DG 16:1_20:2

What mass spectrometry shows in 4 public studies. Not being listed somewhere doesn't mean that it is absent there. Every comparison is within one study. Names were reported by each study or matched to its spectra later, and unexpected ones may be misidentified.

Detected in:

• liver (Mus musculus)  2 studies
• A549 cells (Homo sapiens)  1 study
• liver tumor (Mus musculus)  1 study
• white adipose tissue (Myotis lucifugus)  1 study

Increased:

• human A549 lung cancer cells with doxycycline-inducible NRF2 shRNA and rescue construct; doxycycline vs no doxycycline, luciferase construct: 1.9x (n=4)

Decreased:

• human A549 lung cancer cells with doxycycline-inducible NRF2 shRNA and rescue construct; NRF2 Neh4,5 mutant vs luciferase construct, both with doxycycline: 2.4x (n=4)